# Bacillus subtilis yuxH (Uncharacterized protein YuxH)

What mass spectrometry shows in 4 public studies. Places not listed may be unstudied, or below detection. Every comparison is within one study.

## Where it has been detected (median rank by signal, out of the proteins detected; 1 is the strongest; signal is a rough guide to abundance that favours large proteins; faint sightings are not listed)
- cultured cells; no. 1100 of 1800 (2 studies, 960 to 1200)
- pellicle biofilm; no. 1500 of 2500 (1 study)

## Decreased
- subtilin-induced IsaA production (2 h) vs non-induced, in crude membrane fraction of Bacillus subtilis 168 carrying pRAG3::isaA grown in LB medium: quantified only in non-induced (n=3)